Lipid differences between mouse gastric corpus and antrum tissue, positive-mode LC-MS

Whole tissue from two regions of the mouse stomach was compared by untargeted lipidomics. The corpus (body) holds acid-secreting parietal cells and chief cells. The antrum (distal stomach) is dominated by mucous cells and also holds gastrin-producing G cells.

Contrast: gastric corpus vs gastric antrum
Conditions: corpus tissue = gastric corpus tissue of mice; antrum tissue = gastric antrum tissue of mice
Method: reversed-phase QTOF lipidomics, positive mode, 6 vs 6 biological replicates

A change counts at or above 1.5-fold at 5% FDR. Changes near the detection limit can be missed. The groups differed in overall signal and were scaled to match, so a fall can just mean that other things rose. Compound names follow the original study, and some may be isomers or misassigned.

Of 100 compounds tested, 30 were higher and 8 lower in “corpus tissue” than in “antrum tissue”.

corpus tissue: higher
LPC 18:1: 27x, 6/6 agree; LPC 20:2: 24x, 6/6 agree; LPC 20:1: 13x, 6/6 agree; Cer 42:1;O2: 12x, 6/6 agree; LPC 16:0: 9.8x, 6/6 agree; LPC 22:4: 9x, 6/6 agree; LPC P-16:0 or LPC O-16:1: 8.4x, 6/6 agree; LPC 16:1: 7.7x, 6/6 agree; LPC 18:2: 6.4x, 6/6 agree; LPC 18:0: 5.9x, 6/6 agree; LPC O-16:0: 5.8x, 6/6 agree; LPC 17:1: 5.7x, 6/6 agree; LPC 20:3: 4.9x, 6/6 agree; LPC 15:0: 4x, 6/6 agree; LPC 14:0: 3.4x, 6/6 agree.
LPC 22:6: 3.3x, 6/6 agree; Cer 42:2;O2: 3.2x, 6/6 agree; LPC 18:3: 3.1x, 6/6 agree; LPC P-18:0 or LPC O-18:1: 3x, 6/6 agree; SM 41:2;O2: 2.8x, 6/6 agree; PC O-32:1: 2.7x, 6/6 agree; SM 39:1;O2: 2.3x, 6/6 agree; LacCer 18:1;O2/16:0: 2.2x, 6/6 agree; PC 40:8: 1.9x, 6/6 agree; SM 33:1;O2: 1.9x, 6/6 agree; PC 36:5: 1.8x, 6/6 agree; LPC 20:4: 1.7x, 6/6 agree; SM 32:1;O2: 1.6x, 6/6 agree; PC 37:4: 1.5x, 6/6 agree; LPC 20:0: 1.5x, 6/6 agree.

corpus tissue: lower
TG 56:4: 2.7x, 6/6 agree; TG 56:6: 2.7x, 6/6 agree; PC 34:2: 2.6x, 6/6 agree; TG 52:6: 2.5x, 6/6 agree; TG 56:7: 2.4x, 6/6 agree; PC O-40:7: 2.4x, 6/6 agree; PC O-40:6 or PC P-40:5: 2.3x, 6/6 agree; Cholesterol: 2.3x, 6/6 agree.

Lysophosphatidylcholines dominate the lipids that are higher in corpus, led by LPC 18:1 and LPC 20:2, along with some ceramides and sphingomyelins. Several triacylglycerols and cholesterol are lower. Lysophospholipids can also arise from phospholipase activity during tissue handling, so part of this difference may reflect how readily each region hydrolyses its membrane lipids.